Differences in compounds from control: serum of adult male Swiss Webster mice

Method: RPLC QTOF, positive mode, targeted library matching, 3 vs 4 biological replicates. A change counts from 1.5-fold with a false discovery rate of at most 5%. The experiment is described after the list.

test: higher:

| name | fold change | same direction in |
| --- | --- | --- |
| Trimethylamine N-oxide | 33-fold | 3/3 |
| Cinnamoylglycine | 28-fold | 3/3 |
| N-Acetylphenylalanine | 17-fold | 3/3 |
| Adenosine | 15-fold | 3/3 |
| Ophthalmic acid | 12-fold | 3/3 |
| Inosine | 9.6-fold | 3/3 |
| Hippuric acid | 6.8-fold | 3/3 |
| Guanosine | 6.2-fold | 3/3 |
| Hypoxanthine | 4.7-fold | 3/3 |
| Phenylacetylglycine | 3.6-fold | 3/3 |
| 2,6-Dimethoxybenzoic acid | 2.5-fold | 3/3 |
| Homocitrulline | 2.5-fold | 3/3 |
| Betaine | 1.5-fold | 3/3 |

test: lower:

| name | fold change | same direction in |
| --- | --- | --- |
| Xanthosine | 5.2-fold | 3/3 |
| Riboflavin | 3.8-fold | 3/3 |
| Trigonelline | 1.8-fold | 3/3 |
| Uridine | 1.7-fold | 3/3 |
| Hexose phosphate | 1.6-fold | 3/3 |
| Ornithine | 1.6-fold | 3/3 |
| Homovanillic acid | 1.6-fold | 3/3 |

The comparison: conventional microbiota vs germ-free. Adult male Swiss Webster mice carrying a conventional gut microbiota were compared with germ-free mice of the same strain kept in aseptic isolators. Serum metabolites were identified by matching retention time and accurate mass to a library of authentic standards on reversed-phase chromatography in positive ion mode. Many circulating compounds are co-metabolites: gut bacteria make a precursor and host enzymes in the liver then modify it.

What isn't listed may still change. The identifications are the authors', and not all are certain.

Trimethylamine N-oxide rises most, consistent with bacterial release of trimethylamine from dietary choline and carnitine followed by oxidation in the host liver. Hippuric acid, cinnamoylglycine and phenylacetylglycine are glycine conjugates of microbially produced aromatic acids. The purine nucleosides adenosine, inosine and guanosine also increase, whereas xanthosine falls.